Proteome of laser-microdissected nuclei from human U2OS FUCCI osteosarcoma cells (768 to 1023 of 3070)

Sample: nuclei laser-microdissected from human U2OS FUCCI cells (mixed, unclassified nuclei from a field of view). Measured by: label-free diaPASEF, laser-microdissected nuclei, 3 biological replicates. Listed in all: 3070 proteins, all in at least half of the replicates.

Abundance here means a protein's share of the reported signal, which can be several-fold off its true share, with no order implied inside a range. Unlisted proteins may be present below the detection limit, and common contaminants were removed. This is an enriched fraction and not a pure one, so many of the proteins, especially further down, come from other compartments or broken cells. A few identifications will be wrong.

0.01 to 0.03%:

| gene name | accession | description | known location |
| --- | --- | --- | --- |
| AAAS | Q9NRG9 | Aladin | nucleus and nuclear pore complex |
| ACOT7 | O00154 | Cytosolic acyl coenzyme A thioester hydrolase | cytoplasm and cytosol |
| AFG3L2 | Q9Y4W6 | Mitochondrial inner membrane m-AAA protease component AFG3L2 | mitochondrion |
| AHNAK2 | Q8IVF2 | Protein AHNAK2 | nucleus |
| AHSA1 | O95433 | Activator of 90 kDa heat shock protein ATPase homolog 1 | cytoplasm and cytosol |
| AK2 | P54819 | Adenylate kinase 2, mitochondrial | mitochondrion |
| ALDH18A1 | P54886 | Delta-1-pyrroline-5-carboxylate synthase | mitochondrion |
| ALDH7A1 | P49419 | Alpha-aminoadipic semialdehyde dehydrogenase | cytoplasm and cytosol |
| ANXA11 | P50995 | Annexin A11 | cytoplasm and melanosome |
| AP2A1 | O95782 | AP-2 complex subunit alpha-1 | cell membrane and membrane |
| AP2M1 | Q96CW1 | AP-2 complex subunit mu | cell membrane and membrane |
| ARID1A | O14497 | AT-rich interactive domain-containing protein 1A | nucleus |
| ARPC3 | O15145 | Actin-related protein 2/3 complex subunit 3 | cytoplasm and cytoskeleton |
| ARPC4 | P59998 | Actin-related protein 2/3 complex subunit 4 | cytoplasm and cytoskeleton |
| ATAD2 | Q6PL18 | ATPase family AAA domain-containing protein 2 | nucleus |
| ATP2A2 | P16615 | Sarcoplasmic/endoplasmic reticulum calcium ATPase 2 | endoplasmic reticulum and sarcoplasmic reticulum membrane |
| ATP5F1D | P30049 | ATP synthase F(1) complex subunit delta, mitochondrial | mitochondrion |
| ATP5MF | P56134 | ATP synthase F(0) complex subunit f, mitochondrial | mitochondrion |
| BAG6 | P46379 | Large proline-rich protein BAG6 | cytoplasm and cytosol |
| BCAP31 | P51572 | B-cell receptor-associated protein 31 | endoplasmic reticulum |
| BUD23 | O43709 | 18S rRNA (guanine-N(7))-methyltransferase | nucleus and nucleoplasm |
| BZW1 | Q7L1Q6 | eIF5-mimic protein 2 |  |
| CAD | P27708 | Multifunctional protein CAD | cytoplasm and nucleus |
| CANX | P27824 | Calnexin | endoplasmic reticulum and mitochondrion |
| CDC73 | Q6P1J9 | Parafibromin | nucleus |
| CDCA8 | Q53HL2 | Borealin | nucleus and nucleolus |
| CDK9 | P50750 | Cyclin-dependent kinase 9 | nucleus and cytoplasm |
| CHAMP1 | Q96JM3 | Chromosome alignment-maintaining phosphoprotein 1 | nucleus and chromosome |
| CISD2 | Q8N5K1 | CDGSH iron-sulfur domain-containing protein 2 | endoplasmic reticulum and mitochondrion |
| CMTR1 | Q8N1G2 | Cap-specific mRNA (nucleoside-2'-O-)-methyltransferase 1 | nucleus |
| CNN3 | Q15417 | Calponin-3 |  |
| COIL | P38432 | Coilin | nucleus and cajal body |
| COPB1 | P53618 | Coatomer subunit beta | cytoplasm and Golgi |
| COX5A | P20674 | Cytochrome c oxidase subunit 5A, mitochondrial | mitochondrion |
| CREB1 | P16220 | Cyclic AMP-responsive element-binding protein 1 | nucleus |
| CSNK2A1 | P68400 | Casein kinase II subunit alpha | nucleus |
| CTNNB1 | P35222 | Catenin beta-1 | cytoplasm and nucleus |
| CTR9 | Q6PD62 | RNA polymerase-associated protein CTR9 homolog | nucleus |
| CTTN | Q14247 | Src substrate cortactin | cytoplasm and cytoskeleton |
| CWC15 | Q9P013 | Spliceosome-associated protein CWC15 homolog | nucleus |
| CYB5R3 | P00387 | NADH-cytochrome b5 reductase 3 | endoplasmic reticulum and mitochondrion |
| DARS1 | P14868 | Aspartate--tRNA ligase, cytoplasmic | cytoplasm and cytosol |
| DCAF13 | Q9NV06 | DDB1- and CUL4-associated factor 13 | nucleus and nucleolus |
| DCTN2 | Q13561 | Dynactin subunit 2 | cytoplasm and cytoskeleton |
| DDB2 | Q92466 | DNA damage-binding protein 2 | nucleus and chromosome |
| DDX49 | Q9Y6V7 | Probable ATP-dependent RNA helicase DDX49 | nucleus and nucleolus |
| DGCR8 | Q8WYQ5 | Microprocessor complex subunit DGCR8 | nucleus and nucleolus |
| DHCR24 | Q15392 | Delta(24)-sterol reductase | endoplasmic reticulum and Golgi |
| DHX16 | O60231 | Pre-mRNA-splicing factor ATP-dependent RNA helicase DHX16 | nucleus and nucleoplasm |
| DLD | P09622 | Dihydrolipoyl dehydrogenase, mitochondrial | mitochondrion and nucleus |
| DNAJB11 | Q9UBS4 | DnaJ homolog subfamily B member 11 | endoplasmic reticulum |
| DNAJC7 | Q99615 | DnaJ homolog subfamily C member 7 | cytoplasm and nucleus |
| DNTTIP2 | Q5QJE6 | Deoxynucleotidyltransferase terminal-interacting protein 2 | nucleus and nucleolus |
| DPF2 | Q92785 | Zinc finger protein ubi-d4 | nucleus and cytoplasm |
| DPYSL3 | Q14195 | Dihydropyrimidinase-related protein 3 | cytoplasm and cell projection |
| DTYMK | P23919 | Thymidylate kinase |  |
| EDF1 | O60869 | Endothelial differentiation-related factor 1 | cytoplasm and nucleus |
| EIF3CL/EIF3C | B5ME19 | Eukaryotic translation initiation factor 3 subunit C-like protein | cytoplasm |
| EIF3F | O00303 | Eukaryotic translation initiation factor 3 subunit F | cytoplasm |
| EIF3G | O75821 | Eukaryotic translation initiation factor 3 subunit G | cytoplasm and nucleus |
| EIF3K | Q9UBQ5 | Eukaryotic translation initiation factor 3 subunit K | nucleus and cytoplasm |
| EIF6 | P56537 | Eukaryotic translation initiation factor 6 | cytoplasm and nucleus |
| ERP29 | P30040 | Endoplasmic reticulum resident protein 29 | endoplasmic reticulum and melanosome |
| ETFB | P38117 | Electron transfer flavoprotein subunit beta | mitochondrion |
| EXOSC8 | Q96B26 | Exosome complex component RRP43 | cytoplasm and nucleus |
| FAF2 | Q96CS3 | FAS-associated factor 2 | cytoplasm and lipid droplet |
| FDXR | P22570 | NADPH:adrenodoxin oxidoreductase, mitochondrial | mitochondrion |
| FLNB | O75369 | Filamin-B | cytoplasm and cell cortex |
| FYTTD1 | Q96QD9 | UAP56-interacting factor | nucleus and nucleoplasm |
| G3BP1 | Q13283 | Ras GTPase-activating protein-binding protein 1 | cytoplasm and cytosol |
| GARS1 | P41250 | Glycine--tRNA ligase | cytoplasm and cell projection |
| GATAD2B | Q8WXI9 | Transcriptional repressor p66-beta | nucleus and chromosome |
| GLYR1 | Q49A26 | Cytokine-like nuclear factor N-PAC | nucleus and chromosome |
| GMFB | P60983 | Glia maturation factor beta |  |
| GNL2 | Q13823 | Nucleolar GTP-binding protein 2 | nucleus and nucleolus |
| GOT2 | P00505 | Aspartate aminotransferase, mitochondrial | mitochondrion and cell membrane |
| GPKOW | Q92917 | G-patch domain and KOW motifs-containing protein | nucleus |
| GRSF1 | Q12849 | G-rich sequence factor 1 | mitochondrion and cytoplasm |
| GTF2I | P78347 | General transcription factor II-I | cytoplasm and nucleus |
| GTF3C2 | Q8WUA4 | General transcription factor 3C polypeptide 2 | nucleus |
| GTF3C3 | Q9Y5Q9 | General transcription factor 3C polypeptide 3 | nucleus |
| H2AC20/H2AC18 | Q16777 | Histone H2A type 2-C | nucleus and chromosome |
| HDAC2 | Q92769 | Histone deacetylase 2 | nucleus and cytoplasm |
| HSD17B4 | P51659 | Peroxisomal multifunctional enzyme type 2 | peroxisome |
| HSPH1 | Q92598 | Heat shock protein 105 kDa | cytoplasm |
| IGF2BP2 | Q9Y6M1 | Insulin-like growth factor 2 mRNA-binding protein 2 | nucleus and cytoplasm |
| IPO7 | O95373 | Importin-7 | cytoplasm and nucleus |
| JPT2 | Q9H910 | Jupiter microtubule associated homolog 2 | cytoplasm and nucleus |
| JUP | P14923 | Junction plakoglobin | cell junction and adherens junction |
| KARS1 | Q15046 | Lysine--tRNA ligase | cytoplasm and cytosol |
| KIF2A | O00139 | Kinesin-like protein KIF2A | cytoplasm and cytoskeleton |
| KPNA6 | O60684 | Importin subunit alpha-7 |  |
| LIG3 | P49916 | DNA ligase 3 | mitochondrion and nucleus |
| LUC7L2 | Q9Y383 | Putative RNA-binding protein Luc7-like 2 | nucleus and nucleoplasm |
| MAP4 | P27816 | Microtubule-associated protein 4 | cytoplasm and cytoskeleton |
| MAPK3 | P27361 | Mitogen-activated protein kinase 3 | cytoplasm and nucleus |
| MAT2A | P31153 | S-adenosylmethionine synthase isoform type-2 |  |
| MDC1 | Q14676 | Mediator of DNA damage checkpoint protein 1 | nucleus and chromosome |
| MFAP1 | P55081 | Microfibrillar-associated protein 1 | nucleus |
| MIS18A | Q9NYP9 | Protein Mis18-alpha | nucleus and chromosome |
| MLEC | Q14165 | Malectin | endoplasmic reticulum |
| MOB1B/MOB1A | Q7L9L4 | MOB kinase activator 1B | cytoplasm and nucleus |
| MPHOSPH6 | Q99547 | M-phase phosphoprotein 6 | nucleus and nucleolus |
| MRE11 | P49959 | Double-strand break repair protein MRE11 | nucleus and chromosome |
| MT-CO2 | P00403 | Cytochrome c oxidase subunit 2 | mitochondrion |
| MYO1C | O00159 | Unconventional myosin-Ic | cytoplasm and nucleus |
| NACA | E9PAV3 | Nascent polypeptide-associated complex subunit alpha, muscle-specific form | cytoplasm and nucleus |
| NAMPT | P43490 | Nicotinamide phosphoribosyltransferase | nucleus and cytoplasm |
| NAP1L1 | P55209 | Nucleosome assembly protein 1-like 1 | nucleus and melanosome |
| NAPG | Q99747 | Gamma-soluble NSF attachment protein | membrane and Golgi |
| NCAPD2 | Q15021 | Condensin complex subunit 1 | nucleus and cytoplasm |
| NCBP1 | Q09161 | Nuclear cap-binding protein subunit 1 | nucleus and cytoplasm |
| NDUFA13 | Q9P0J0 | NADH dehydrogenase [ubiquinone] 1 alpha subcomplex subunit 13 | mitochondrion and nucleus |
| NELFE | P18615 | Negative elongation factor E | nucleus and chromosome |
| NIFK | Q9BYG3 | MKI67 FHA domain-interacting nucleolar phosphoprotein | nucleus and nucleolus |
| NNT | Q13423 | NAD(P) transhydrogenase, mitochondrial | mitochondrion |
| NOC2L | Q9Y3T9 | Nucleolar complex protein 2 homolog | nucleus and nucleoplasm |
| NOC3L | Q8WTT2 | Nucleolar complex protein 3 homolog | nucleus and nucleolus |
| NOL10 | Q9BSC4 | Nucleolar protein 10 | nucleus and nucleolus |
| NOSIP | Q9Y314 | Nitric oxide synthase-interacting protein | cytoplasm and nucleus |
| NSF | P46459 | Vesicle-fusing ATPase | cytoplasm |
| NUDC | Q9Y266 | Nuclear migration protein nudC | cytoplasm and cytoskeleton |
| NUDCD1 | Q96RS6 | NudC domain-containing protein 1 | cytoplasm and nucleus |
| NUP133 | Q8WUM0 | Nuclear pore complex protein Nup133 | nucleus and nuclear pore complex |
| NUP155 | O75694 | Nuclear pore complex protein Nup155 | nucleus and nuclear pore complex |
| NUP160 | Q12769 | Nuclear pore complex protein Nup160 | nucleus and nuclear pore complex |
| NUP205 | Q92621 | Nuclear pore complex protein Nup205 | nucleus and nuclear pore complex |
| NUP85 | Q9BW27 | Nuclear pore complex protein Nup85 | nucleus and nuclear pore complex |
| NUP88 | Q99567 | Nuclear pore complex protein Nup88 | nucleus and nuclear pore complex |
| OGT | O15294 | UDP-N-acetylglucosamine--peptide N-acetylglucosaminyltransferase 110 kDa subunit | nucleus and cytoplasm |
| ORC1 | Q13415 | Origin recognition complex subunit 1 | nucleus |
| OTUB1 | Q96FW1 | Ubiquitin thioesterase OTUB1 | cytoplasm |
| PAFAH1B3 | Q15102 | Platelet-activating factor acetylhydrolase IB subunit alpha1 | cytoplasm |
| PAK1IP1 | Q9NWT1 | p21-activated protein kinase-interacting protein 1 | nucleus and nucleolus |
| PARN | O95453 | Poly(A)-specific ribonuclease PARN | nucleus and cytoplasm |
| PBK | Q96KB5 | Lymphokine-activated killer T-cell-originated protein kinase |  |
| PCLAF | Q15004 | PCNA-associated factor | nucleus and cytoplasm |
| PCNP | Q8WW12 | PEST proteolytic signal-containing nuclear protein | nucleus |
| PDHA1 | P08559 | Pyruvate dehydrogenase E1 component subunit alpha, somatic form, mitochondrial | mitochondrion |
| PDS5B | Q9NTI5 | Sister chromatid cohesion protein PDS5 homolog B | nucleus |
| PELP1 | Q8IZL8 | Proline-, glutamic acid- and leucine-rich protein 1 | nucleus and nucleolus |
| PFDN2 | Q9UHV9 | Prefoldin subunit 2 | nucleus and cytoplasm |
| PFN2 | P35080 | Profilin-2 | cytoplasm and cytoskeleton |
| PHAX | Q9H814 | Phosphorylated adapter RNA export protein | nucleus and nucleoplasm |
| PHF6 | Q8IWS0 | PHD finger protein 6 | nucleus and nucleolus |
| PNKP | Q96T60 | Bifunctional polynucleotide phosphatase/kinase | nucleus and chromosome |
| PNPT1 | Q8TCS8 | Polyribonucleotide nucleotidyltransferase 1, mitochondrial | cytoplasm and mitochondrion |
| POLD2 | P49005 | DNA polymerase delta subunit 2 | nucleus |
| POLR2C | P19387 | DNA-directed RNA polymerase II subunit RPB3 | nucleus |
| POLR2E | P19388 | DNA-directed RNA polymerases I, II, and III subunit RPABC1 | nucleus and nucleolus |
| POR | P16435 | NADPH--cytochrome P450 reductase | endoplasmic reticulum |
| PPIE | Q9UNP9 | Peptidyl-prolyl cis-trans isomerase E | nucleus |
| PPIG | Q13427 | Peptidyl-prolyl cis-trans isomerase G | nucleus |
| PPIL2 | Q13356 | RING-type E3 ubiquitin-protein ligase PPIL2 | nucleus |
| PPIL4 | Q8WUA2 | Peptidyl-prolyl cis-trans isomerase-like 4 | nucleus |
| PPP1CB | P62140 | Serine/threonine-protein phosphatase PP1-beta catalytic subunit | cytoplasm and nucleus |
| PPP4C | P60510 | Serine/threonine-protein phosphatase 4 catalytic subunit | cytoplasm and nucleus |
| PPP4R3A | Q6IN85 | Serine/threonine-protein phosphatase 4 regulatory subunit 3A | cytoplasm and cytoskeleton |
| PRMT5 | O14744 | Protein arginine N-methyltransferase 5 | cytoplasm and nucleus |
| PSMA6 | P60900 | Proteasome subunit alpha type-6 | cytoplasm and nucleus |
| PSMB4 | P28070 | Proteasome subunit beta type-4 | cytoplasm and nucleus |
| PSMB5 | P28074 | Proteasome subunit beta type-5 | cytoplasm and nucleus |
| PSMC5 | P62195 | 26S proteasome regulatory subunit 8 | cytoplasm and nucleus |
| PSMD1 | Q99460 | 26S proteasome non-ATPase regulatory subunit 1 |  |
| PSMD3 | O43242 | 26S proteasome non-ATPase regulatory subunit 3 |  |
| PSMD6 | Q15008 | 26S proteasome non-ATPase regulatory subunit 6 |  |
| PSMD7 | P51665 | 26S proteasome non-ATPase regulatory subunit 7 |  |
| PSMD8 | P48556 | 26S proteasome non-ATPase regulatory subunit 8 |  |
| PTPN2 | P17706 | Tyrosine-protein phosphatase non-receptor type 2 | endoplasmic reticulum and nucleus |
| PUM3 | Q15397 | Pumilio homolog 3 | nucleus and nucleolus |
| PWP1 | Q13610 | Periodic tryptophan protein 1 homolog | nucleus and nucleolus |
| PYCR1 | P32322 | Pyrroline-5-carboxylate reductase 1, mitochondrial | mitochondrion |
| RAB10 | P61026 | Ras-related protein Rab-10 | cytoplasmic vesicle membrane and Golgi |
| RAB11FIP1 | Q6WKZ4 | Rab11 family-interacting protein 1 | recycling endosome and cytoplasmic vesicle |
| RAB5C | P51148 | Ras-related protein Rab-5C | cell membrane and early endosome membrane |
| RACGAP1 | Q9H0H5 | Rac GTPase-activating protein 1 | nucleus and cytoplasm |
| RAP1B/RAP1A | P61224 | Ras-related protein Rap-1b | cell membrane and cytoplasm |
| RBM12B | Q8IXT5 | RNA-binding protein 12B |  |
| RBM26 | Q5T8P6 | RNA-binding protein 26 |  |
| RBM27 | Q9P2N5 | RNA-binding protein 27 | cytoplasm and nucleus |
| RBM28 | Q9NW13 | RNA-binding protein 28 | nucleus and nucleolus |
| RCN1 | Q15293 | Reticulocalbin-1 | endoplasmic reticulum |
| RNF2 | Q99496 | E3 ubiquitin-protein ligase RING2 | nucleus and cytoplasm |
| RPA2 | P15927 | Replication protein A 32 kDa subunit | nucleus and pml body |
| RPL21 | P46778 | Large ribosomal subunit protein eL21 | cytoplasm and cytosol |
| RPL32 | P62910 | Large ribosomal subunit protein eL32 | cytoplasm |
| RPL36A/RPL36AL | P83881 | Large ribosomal subunit protein eL42 | cytoplasm |
| RPP30 | P78346 | Ribonuclease P protein subunit p30 | nucleus and nucleolus |
| RPS21 | P63220 | Small ribosomal subunit protein eS21 | cytoplasm and cytosol |
| RPS28 | P62857 | Small ribosomal subunit protein eS28 | cytoplasm and cytosol |
| RRP15 | Q9Y3B9 | RRP15-like protein |  |
| RTF1 | Q92541 | RNA polymerase-associated protein RTF1 homolog | nucleus and nucleoplasm |
| S100A11 | P31949 | Protein S100-A11 | cytoplasm and nucleus |
| SAFB2 | Q14151 | Scaffold attachment factor B2 | cytoplasm and nucleus |
| SBDS | Q9Y3A5 | Ribosome maturation protein SBDS | cytoplasm and nucleus |
| SEC23A | Q15436 | Protein transport protein Sec23A | cytoplasmic vesicle and copii-coated vesicle membrane |
| SEC31A | O94979 | Protein transport protein Sec31A | cytoplasm and cytoplasmic vesicle |
| SEPTIN9 | Q9UHD8 | Septin-9 | cytoplasm and cytoskeleton |
| SERPINH1 | P50454 | Serpin H1 | endoplasmic reticulum |
| SLC25A1 | P53007 | Tricarboxylate transport protein, mitochondrial | mitochondrion |
| SLC25A3 | Q00325 | Solute carrier family 25 member 3 | mitochondrion |
| SLC3A2 | P08195 | Amino acid transporter heavy chain SLC3A2 | apical cell membrane and cell membrane |
| SLIRP | Q9GZT3 | SRA stem-loop-interacting RNA-binding protein, mitochondrial | mitochondrion and nucleus |
| SMARCA1 | P28370 | SWI/SNF-related matrix-associated actin-dependent regulator of chromatin subfamily A member 1 | nucleus and chromosome |
| SMARCA4 | P51532 | SWI/SNF-related matrix-associated actin-dependent regulator of chromatin subfamily A member 4 | nucleus |
| SMC2 | O95347 | Structural maintenance of chromosomes protein 2 | nucleus and cytoplasm |
| SMNDC1 | O75940 | Survival of motor neuron-related-splicing factor 30 | nucleus and cajal body |
| SNRNP40 | Q96DI7 | U5 small nuclear ribonucleoprotein 40 kDa protein | nucleus |
| SORD | Q00796 | Sorbitol dehydrogenase | mitochondrion and cell projection |
| SPTAN1 | Q13813 | Spectrin alpha chain, non-erythrocytic 1 | cytoplasm and cytoskeleton |
| SRM | P19623 | Spermidine synthase |  |
| SRP68 | Q9UHB9 | Signal recognition particle subunit SRP68 | cytoplasm and nucleus |
| SRPRA | P08240 | Signal recognition particle receptor subunit alpha | endoplasmic reticulum |
| STT3A | P46977 | Dolichyl-diphosphooligosaccharide--protein glycosyltransferase subunit STT3A | endoplasmic reticulum |
| SUPT5H | O00267 | Transcription elongation factor SPT5 | nucleus |
| SUPT6H | Q7KZ85 | Transcription elongation factor SPT6 | nucleus |
| TARS1 | P26639 | Threonine--tRNA ligase 1, cytoplasmic | cytoplasm |
| TBL1XR1 | Q9BZK7 | F-box-like/WD repeat-containing protein TBL1XR1 | nucleus |
| TFAM | Q00059 | Transcription factor A, mitochondrial | mitochondrion |
| TFIP11 | Q9UBB9 | Tuftelin-interacting protein 11 | cytoplasm and nucleus |
| THUMPD1 | Q9NXG2 | THUMP domain-containing protein 1 |  |
| TIAL1 | Q01085 | Nucleolysin TIAR | nucleus and cytoplasm |
| TMA7 | Q9Y2S6 | Translation machinery-associated protein 7 |  |
| TMED10 | P49755 | Transmembrane emp24 domain-containing protein 10 | endoplasmic reticulum and Golgi |
| TOE1 | Q96GM8 | Target of EGR1 protein 1 | nucleus and nucleolus |
| TOMM20 | Q15388 | Mitochondrial import receptor subunit TOM20 homolog | mitochondrion |
| TP53BP1 | Q12888 | TP53-binding protein 1 | nucleus and chromosome |
| TPM1 | P09493 | Tropomyosin alpha-1 chain | cytoplasm and cytoskeleton |
| TPM2 | P07951 | Tropomyosin beta chain | cytoplasm and cytoskeleton |
| TRMT1 | Q9NXH9 | tRNA (guanine(26)-N(2))-dimethyltransferase | mitochondrion and nucleus |
| TXNDC5 | Q8NBS9 | Thioredoxin domain-containing protein 5 | endoplasmic reticulum |
| TXNL1 | O43396 | Thioredoxin-like protein 1 | cytoplasm and nucleus |
| UBA1 | P22314 | Ubiquitin-like modifier-activating enzyme 1 | cytoplasm and mitochondrion |
| UBA2 | Q9UBT2 | SUMO-activating enzyme subunit 2 | cytoplasm and nucleus |
| UBE2L3 | P68036 | Ubiquitin-conjugating enzyme E2 L3 | nucleus and cytoplasm |
| USP14 | P54578 | Ubiquitin carboxyl-terminal hydrolase 14 | cytoplasm and cell membrane |
| UTP18 | Q9Y5J1 | U3 small nucleolar RNA-associated protein 18 homolog | nucleus and nucleolus |
| UTP25 | Q68CQ4 | U3 small nucleolar RNA-associated protein 25 homolog | nucleus and nucleolus |
| UTP3 | Q9NQZ2 | Something about silencing protein 10 | nucleus and nucleolus |
| UTP4 | Q969X6 | U3 small nucleolar RNA-associated protein 4 homolog | nucleus and nucleolus |
| VAPB | O95292 | Vesicle-associated membrane protein-associated protein B/C | endoplasmic reticulum |
| VARS1 | P26640 | Valine--tRNA ligase |  |
| VDAC3 | Q9Y277 | Non-selective voltage-gated ion channel VDAC3 | mitochondrion and membrane |
| VMA21 | Q3ZAQ7 | Vacuolar ATPase assembly integral membrane protein VMA21 | endoplasmic reticulum and cytoplasmic vesicle |
| VPS26A | O75436 | Vacuolar protein sorting-associated protein 26A | cytoplasm and endosome membrane |
| VPS35 | Q96QK1 | Vacuolar protein sorting-associated protein 35 | cytoplasm and membrane |
| VTA1 | Q9NP79 | Vacuolar protein sorting-associated protein VTA1 homolog | cytoplasm and endosome membrane |
| WDR3 | Q9UNX4 | WD repeat-containing protein 3 | nucleus and nucleolus |
| WDR36 | Q8NI36 | WD repeat-containing protein 36 | nucleus and nucleolus |
| WDR43 | Q15061 | WD repeat-containing protein 43 | nucleus and nucleolus |
| WDR46 | O15213 | WD repeat-containing protein 46 | nucleus and nucleolus |
| WDR55 | Q9H6Y2 | WD repeat-containing protein 55 | nucleus and nucleolus |
| WDR70 | Q9NW82 | WD repeat-containing protein 70 |  |
| YWHAB | P31946 | 14-3-3 protein beta/alpha | cytoplasm and melanosome |
| YWHAG | P61981 | 14-3-3 protein gamma | cytoplasm and cytosol |
| ZC3H14 | Q6PJT7 | Zinc finger CCCH domain-containing protein 14 | nucleus and cytoplasm |